== Mus musculus 4833439L19Rik (Putative monooxygenase p33MONOX) ==

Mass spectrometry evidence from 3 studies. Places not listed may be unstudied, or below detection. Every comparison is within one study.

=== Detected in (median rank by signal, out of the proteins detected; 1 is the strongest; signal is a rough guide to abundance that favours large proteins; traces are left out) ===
- thalamus  #4000 of 8800 (1 study)
- mini-oocytes  #3900 of 6000 (1 study)

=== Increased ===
- CD3/CD28 activation for 48 h vs non-stimulated, empty vector [primary CD4+ T cells from mice transduced with an empty vector]: 2.1x (n=4)
- 4F mini-oocytes (day 21) vs in vivo fully grown oocytes [oocyte-like cells (mini-oocytes) induced in culture from mouse embryonic stem cells vs fully grown oocytes collected from ovaries of mice]: 3.8x (n=3)
- 8F mini-oocytes (day 21) vs in vivo fully grown oocytes [oocyte-like cells (mini-oocytes) induced in culture from mouse embryonic stem cells vs fully grown oocytes collected from ovaries of mice]: 2.2x (n=3)